# VDAC2 (Non-selective voltage-gated ion channel VDAC2) in Homo sapiens [P45880] (entries 1 to 269 of 1348)

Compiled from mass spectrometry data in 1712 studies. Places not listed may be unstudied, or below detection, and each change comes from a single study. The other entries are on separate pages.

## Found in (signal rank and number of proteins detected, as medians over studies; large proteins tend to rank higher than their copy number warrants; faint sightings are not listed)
• MFM223 and MDA-MB-231 cells  #32 of 6900 (1 study)
• PC-3 and PC-3M cells  #22 of 2600 (1 study)
• occipital artery  #29 of 4200 (1 study)
• OVSAHO cells  #32 of 5000 (1 study)
• D283 Med cells  #46 of 9600 (1 study)
• bile duct  #37 of 4600 (1 study)
• temporal artery  #36 of 4200 (1 study)
• induced neurons  #45 of 5900 (5 studies, 39 to 150)
• temporal cortex  #44 of 4800 (2 studies, 32 to 55)
• sperm  #38 of 3300 (8 studies, middle half 26 to 53)
• dentate gyrus  #48 of 4900 (1 study)
• Calu-3 cells  #64 of 7400 (2 studies, 57 to 70)
• RD cells  #66 of 7700 (2 studies, 64 to 67)
• differentiated neurons  #49 of 3200 (1 study)
• MKN45 cells  #43 of 2400 (1 study)
• iPSC-derived dopaminergic neurons  #82 of 8800 (1 study)
• neurons  #68 of 5800 (1 study)
• KM12SM cells  #74 of 6700 (1 study)
• 143B cells  #61 of 4500 (1 study)
• amniotic fluid cells  #48 of 2700 (1 study)
• SW1463 cells  #89 of 8600 (1 study)
• N/TERT-1 keratinocytes  #81 of 6900 (1 study)
• RH36 cells  #65 of 4300 (1 study)
• limbal epithelial stem cells  #65 of 4100 (1 study)
• OV231 cells  #88 of 7200 (1 study)
• hepatic stellate cells  #84 of 6400 (1 study)
• myocardium  #56 of 2800 (1 study)
• LGG275 astrocytoma cells  #77 of 5300 (1 study)
• low-grade serous ovarian cancer cells  #63 of 3400 (1 study)
• iPSC-derived neurons  #90 of 6800 (6 studies, 53 to 350)
• medulloblastoma tumor  #100 of 8300 (1 study)
• motor cortex  #61 of 3000 (1 study)
• KM12 cells  #82 of 5500 (2 studies, 51 to 110)
• intestinal organoid monolayers (Homo sapiens with microbial community)  #90 of 6300 (1 study)
• 3D bone model  #66 of 3300 (1 study)
• proximal tubular epithelial cells  #91 of 6400 (1 study)
• PEO1 cells  #91 of 6300 (1 study)
• BT12 cells  #56 of 2400 (1 study)
• NCI-H929 cells  #110 of 8500 (1 study)
• PC-3 cells  #90 of 5800 (10 studies, middle half 54 to 110)
• valve interstitial cells  #100 of 7600 (1 study)
• double-positive cells  #90 of 5800 (1 study)
• A1847 cells  #79 of 4400 (1 study)
• prefrontal cortex  #88 of 5000 (2 studies, 84 to 92)
• interventricular septum  #92 of 5400 (1 study)
• HEK293 Flp-In cells  #120 of 8400 (1 study)
• 293T cells (Homo sapiens with Severe acute respiratory syndrome coronavirus 2)  #110 of 7600 (1 study)
• cardiac organoids  #92 of 5200 (2 studies, 83 to 100)
• U251 cells  #94 of 5400 (3 studies, 81 to 230)
• OVCAR-3 cells  #110 of 7300 (3 studies, 62 to 150)
• SK-MEL-2 cells  #100 of 6600 (1 study)
• low-grade serous ovarian carcinoma cell lines  #95 of 5500 (1 study)
• KM12C cells  #110 of 6800 (1 study)
• pericytes  #110 of 6500 (1 study)
• NUGC-4 cells  #64 of 2300 (1 study)
• Flp-In T-REx 293 cells  #120 of 8300 (1 study)
• iPSC-derived microglia  #92 of 4800 (4 studies, 75 to 590)
• astrocytes (Homo sapiens with Human immunodeficiency virus 1 with Severe acute respiratory syndrome coronavirus 2)  #100 of 5600 (1 study)
• DU145 cells  #110 of 6200 (2 studies, 73 to 140)
• hippocampal graft (Homo sapiens with Mus musculus)  #120 of 7600 (1 study)
• jejunal enterocytes  #110 of 6200 (1 study)
• pluripotent stem cells  #100 of 5600 (1 study)
• hTERT-BJ-5ta fibroblasts  #66 of 2300 (1 study)
• CuFi-5 cells  #84 of 3700 (1 study)
• amygdala  #58 of 1700 (1 study)
• Kasumi-1 cells  #110 of 5900 (1 study)
• substantia nigra  #80 of 3200 (4 studies, 55 to 160)
• NCI-H660 cells  #140 of 9500 (1 study)
• NB1 cells  #130 of 8300 (2 studies, 50 to 210)
• iPSC-derived cardiomyocytes  #99 of 4600 (8 studies, middle half 74 to 170)
• cardiac microtissue  #85 of 3300 (1 study)
• PSN1 cells  #140 of 8900 (1 study)
• astrocytes (Homo sapiens with Severe acute respiratory syndrome coronavirus 2)  #110 of 5600 (1 study)
• metastatic pancreatic ductal adenocarcinoma tumor  #120 of 7000 (1 study)
• retina  #96 of 4100 (2 studies, 71 to 120)
• neural stem cells  #140 of 8400 (2 studies, 80 to 200)
• T-REx-293 cells  #130 of 7100 (2 studies, 87 to 170)
• retinal pigment epithelium  #130 of 7100 (1 study)
• cerebellum  #93 of 3700 (5 studies, 52 to 170)
• SU.86.86 cells  #140 of 7900 (1 study)
• DKFZ-BT66 cells  #120 of 5700 (1 study)
• glioma stem cells  #130 of 7000 (3 studies, 130 to 320)
• QBI-293 cells  #130 of 7000 (1 study)
• induced hepatocytes  #120 of 5900 (1 study)
• CHLA-266 cells  #83 of 2700 (1 study)
• CaOV3 cells  #110 of 5000 (1 study)
• iPSC-derived astrocytes  #130 of 6800 (4 studies, 62 to 170)
• SCC-25 cells  #93 of 3300 (1 study)
• medulloblastoma  #140 of 7700 (2 studies, 91 to 200)
• right atrial appendage  #100 of 3900 (1 study)
• LNCaP cells  #120 of 5000 (8 studies, middle half 98 to 220)
• glioblastoma stem cells  #90 of 2900 (2 studies, 74 to 110)
• iPSC-derived macrophages  #110 of 4500 (4 studies, 93 to 240)
• iPSC-derived cardiac cells  #140 of 6800 (1 study)
• gastric cancer cell lines  #140 of 7500 (1 study)
• prostate cancer cells  #110 of 4500 (4 studies, 75 to 400)
• telencephalic organoids  #130 of 5900 (1 study)
• skin tumor  #100 of 3500 (2 studies, 75 to 120)
• cortical neurons  #78 of 2200 (1 study)
• fibroblasts  #130 of 5700 (6 studies, 100 to 980)
• NIH:OVCAR-3 cells  #120 of 4900 (1 study)
• OMM2.3 cells  #98 of 3300 (1 study)
• VM-Cub-1 cells  #84 of 2400 (1 study)
• left ventricle myocardium  #89 of 2700 (3 studies, 50 to 160)
• anterior lens capsule  #130 of 5500 (1 study)
• skin organoid epidermis  #150 of 7100 (1 study)
• prostate cancer organoids  #150 of 7100 (1 study)
• EGI-1 cells  #130 of 5800 (1 study)
• GP2d cells  #140 of 6200 (1 study)
• A431 cells  #140 of 6200 (4 studies, 89 to 300)
• brain organoids (Homo sapiens with Oropouche virus)  #130 of 5200 (1 study)
• MCF10A cells  #100 of 3400 (11 studies, middle half 78 to 240)
• VL-17A cells  #140 of 6100 (1 study)
• pheochromocytoma cells  #110 of 3600 (1 study)
• K562 cells  #140 of 5900 (24 studies, middle half 98 to 200)
• Huh7 cells (Homo sapiens with Severe acute respiratory syndrome coronavirus 2)  #140 of 5900 (2 studies, 130 to 140)
• T24 cells  #140 of 5700 (3 studies, 130 to 170)
• bladder cancer cell lines  #130 of 4900 (1 study)
• brainstem  #120 of 4000 (1 study)
• right ventricle myocardium  #94 of 2600 (1 study)
• WaGa cells (Homo sapiens with Merkel cell polyomavirus)  #120 of 4200 (1 study)
• neuroepithelial stem cells  #100 of 3200 (1 study)
• RCC4 cells  #150 of 6300 (1 study)
• MDA-MB-415 cells  #120 of 4000 (1 study)
• BLM cells  #160 of 7700 (1 study)
• OECM-1 cells  #150 of 6700 (1 study)
• TIG-3 cells  #150 of 6700 (1 study)
• HK-2 cells  #130 of 4600 (2 studies, 100 to 150)
• olfactory bulb  #100 of 3000 (2 studies, 77 to 130)
• hCMEC/D3 cells  #140 of 5500 (2 studies, 90 to 190)
• Huh7 cells  #150 of 6500 (14 studies, middle half 100 to 300)
• MKL-1 cells (Homo sapiens with Merkel cell polyomavirus)  #120 of 3900 (1 study)
• KMS-34 cells  #130 of 4700 (1 study)
• occipital cortex  #120 of 3800 (1 study)
• SK-BR-3 cells  #140 of 5600 (3 studies, 82 to 440)
• cultured cancer cells  #180 of 8300 (1 study)
• 1411H cells  #88 of 2100 (1 study)
• KURAMOCHI cells  #140 of 5100 (1 study)
• iPSC-derived podocytes  #110 of 3400 (1 study)
• keratinocytes  #120 of 4100 (6 studies, 80 to 230)
• parietal cortex  #120 of 3700 (1 study)
• intrahepatic cholangiocarcinoma cell lines  #100 of 2700 (1 study)
• trophectoderm stem cells  #110 of 3000 (1 study)
• iPSC-derived endothelial cells  #160 of 6700 (1 study)
• SK-N-BE(2) cells  #160 of 6600 (2 studies, 140 to 180)
• LPS141 cells  #170 of 6600 (1 study)
• heart  #100 of 2400 (6 studies, 60 to 150)
• placenta barrier model  #170 of 7000 (1 study)
• liver sinusoidal endothelial cells  #170 of 6800 (1 study)
• trophectoderm-like cells  #190 of 8600 (1 study)
• cultured adipocytes  #160 of 6000 (1 study)
• microglia  #180 of 7200 (1 study)
• right atrium  #150 of 5200 (2 studies, 130 to 170)
• cortical organoids  #140 of 4800 (5 studies, 84 to 870)
• blastocyst  #160 of 5800 (1 study)
• U2OS cells  #150 of 4800 (20 studies, middle half 110 to 290)
• iPSC-derived cardioids  #140 of 4600 (1 study)
• kidney tubular epithelial cells  #200 of 9200 (1 study)
• temporal lobe  #130 of 3800 (1 study)
• VCaP cells  #170 of 6300 (2 studies, 140 to 200)
• tumor pericytes  #160 of 5600 (1 study)
• SKOV3-IP1 cells  #170 of 6300 (1 study)
• pancreatic β-like cell spheroids  #100 of 2400 (1 study)
• cholangiocytes  #190 of 7500 (1 study)
• neural progenitor cells  #160 of 5700 (5 studies, 100 to 280)
• iPSC-derived midbrain progenitor cells  #180 of 6700 (1 study)
• soleus muscle  #150 of 4700 (2 studies, 120 to 170)
• cerebral cortex  #150 of 4600 (6 studies, 110 to 250)
• NBL-S cells  #140 of 3900 (1 study)
• A549 cells (Homo sapiens with Influenza A virus)  #180 of 7100 (4 studies, 110 to 290)
• HMy2.C1R cells  #190 of 7700 (1 study)
• pancreatic tumor epithelium  #120 of 3200 (1 study)
• Calu-3 cells (Homo sapiens with Severe acute respiratory syndrome coronavirus 2)  #190 of 7400 (4 studies, 71 to 600)
• Huh7 cells (Homo sapiens with SARS coronavirus)  #180 of 6500 (1 study)
• pericytes (Homo sapiens with Human immunodeficiency virus 1 with Severe acute respiratory syndrome coronavirus 2)  #180 of 6500 (1 study)
• HSMM-C3 cells  #140 of 4100 (1 study)
• MUTZ-3 cells  #140 of 4200 (1 study)
• PeTa cells  #140 of 3700 (1 study)
• iPSC-derived cortical neurons  #160 of 5500 (2 studies, 94 to 240)
• liver metastasis  #190 of 7000 (1 study)
• granulosa cells  #140 of 4000 (4 studies, 120 to 220)
• acute myeloid leukemia cells  #150 of 4300 (1 study)
• OVCAR-8 cells  #180 of 6000 (3 studies, 97 to 320)
• A673 cells  #180 of 5900 (2 studies, 170 to 180)
• endothelial colony forming cells  #210 of 8300 (1 study)
• UPMD2 cells  #130 of 3200 (1 study)
• hippocampus  #150 of 4100 (3 studies, 120 to 160)
• 2-cell embryo  #180 of 6100 (1 study)
• KYSE-270 cells  #210 of 8300 (1 study)
• chronic lymphocytic leukemia cells  #140 of 3800 (3 studies, 65 to 330)
• PANC-1 cells  #170 of 5300 (9 studies, middle half 140 to 200)
• HepaRG cells  #110 of 2200 (3 studies, 71 to 220)
• hTERT RPE-1 cells  #200 of 7100 (3 studies, 150 to 460)
• left ventricle  #160 of 5000 (5 studies, 62 to 230)
• iPSC-derived neural cells  #210 of 8300 (1 study)
• heart left ventricle  #130 of 3100 (5 studies, 49 to 210)
• pericytes (Homo sapiens with Severe acute respiratory syndrome coronavirus 2)  #190 of 6500 (1 study)
• NCI-H2030 cells  #180 of 5600 (2 studies, 150 to 200)
• AC16 cells  #190 of 6500 (2 studies, 180 to 200)
• Huh7 cells (Homo sapiens with MERS coronavirus)  #200 of 6900 (1 study)
• patient-derived glioblastoma cells  #150 of 4100 (1 study)
• BE(2)-C cells  #180 of 5400 (2 studies, 62 to 290)
• SW48 cells  #140 of 3400 (1 study)
• COR-L24 cells  #220 of 8500 (1 study)
• 92-1 cells  #130 of 2900 (1 study)
• pancreatic cancer cells  #190 of 6300 (3 studies, 57 to 240)
• ovarian clear cell carcinoma cells  #190 of 6100 (1 study)
• HD-MB03 cells  #160 of 4300 (2 studies, 150 to 180)
• alveolar type 2 epithelial cells  #130 of 2600 (1 study)
• HFE145 cells  #120 of 2400 (1 study)
• LNCaP AI cells  #200 of 6700 (1 study)
• ES-2 cells  #170 of 4800 (1 study)
• CD8+ T cell clones  #130 of 2800 (1 study)
• MNT-1 cells  #190 of 5800 (2 studies, 89 to 290)
• TT cells  #230 of 8100 (1 study)
• cardiac fibroblasts  #140 of 3200 (2 studies, 140 to 150)
• EA.hy926 cells  #220 of 7900 (2 studies, 160 to 280)
• LS180 cells  #260 of 11000 (1 study)
• left atrium  #180 of 5300 (1 study)
• HepG2 cells  #190 of 5700 (22 studies, middle half 150 to 240)
• SW480 cells  #200 of 6500 (9 studies, middle half 180 to 240)
• NCI-H23 cells  #190 of 5400 (2 studies, 42 to 330)
• SCaBER cells  #190 of 5400 (1 study)
• embryonic stem cells  #220 of 7100 (6 studies, 110 to 1400)
• cytotrophoblast progenitor cells  #140 of 2900 (1 study)
• cancer-associated fibroblasts  #210 of 6700 (2 studies, 87 to 330)
• HAP1 cells  #210 of 7000 (12 studies, middle half 150 to 320)
• HT-29 cells  #220 of 7100 (6 studies, 130 to 940)
• A549-hACE2 cells  #210 of 6700 (1 study)
• iPSC-derived retinal pigment epithelium  #220 of 7600 (1 study)
• SK-N-BE(2) cells (Homo sapiens with Human alphaherpesvirus 3)  #190 of 5600 (1 study)
• HFF-1 cells (Homo sapiens with Human betaherpesvirus 5)  #180 of 5100 (1 study)
• organotypic epidermis  #210 of 6700 (1 study)
• SW1710 cells  #130 of 2500 (1 study)
• SK-MEL-147 cells  #230 of 8000 (1 study)
• SW620 cells  #180 of 5000 (6 studies, 71 to 400)
• prostate tumor orthograft (Homo sapiens with Mus musculus)  #140 of 3000 (1 study)
• UM-UC-3 cells  #170 of 4100 (2 studies, 120 to 220)
• iPSC-derived astrocytes (Homo sapiens with JC polyomavirus)  #230 of 7600 (1 study)
• UPMM2 cells  #140 of 3000 (1 study)
• SK-N-SH cells  #150 of 3300 (1 study)
• T-ALL cells  #180 of 4800 (2 studies, 140 to 230)
• HEK293 cells  #190 of 5400 (53 studies, middle half 140 to 290)
• PLB-985 cells  #200 of 5900 (1 study)
• Hs 578T cells  #200 of 5800 (1 study)
• craniopharyngioma  #160 of 3600 (1 study)
• HUVEC  #210 of 6000 (7 studies, 160 to 320)
• liver spheroids  #160 of 3700 (2 studies, 150 to 170)
• MEG-01 cells  #230 of 7300 (2 studies, 190 to 270)
• pancreatic ductal adenocarcinoma xenograft (Homo sapiens with Mus musculus)  #140 of 2800 (1 study)
• MAST109 cells  #250 of 8700 (1 study)
• paraganglioma  #160 of 3500 (1 study)
• H4 neuroglioma cells  #160 of 3500 (1 study)
• 293T cells  #200 of 5400 (2 studies, 110 to 280)
• 22Rv1 cells  #190 of 5100 (9 studies, middle half 170 to 240)
• ME-1 cells  #200 of 5800 (1 study)
• NCI-H1975 cells  #200 of 5500 (2 studies, 170 to 230)
• jejunal enteroids  #220 of 6700 (1 study)
• cerebral organoids  #200 of 5400 (9 studies, middle half 98 to 260)
• KCNR cells  #250 of 8700 (1 study)
• IGROV1 cells  #200 of 5200 (1 study)
• nasal epithelium ALI culture (Homo sapiens with Severe acute respiratory syndrome coronavirus 2)  #180 of 4300 (1 study)
• KM12L4a cells  #210 of 5600 (1 study)
• KG-1 cells  #210 of 6000 (1 study)
• HT-1080 cells  #200 of 5000 (5 studies, 140 to 290)
• HK-2 cells (Homo sapiens with Severe acute respiratory syndrome coronavirus 2)  #180 of 4300 (1 study)
• AsPC-1 cells  #180 of 4000 (3 studies, 91 to 310)
• brainstem organoids  #150 of 3000 (1 study)
• gingival fibroblasts (Homo sapiens with Human alphaherpesvirus 1)  #200 of 5200 (1 study)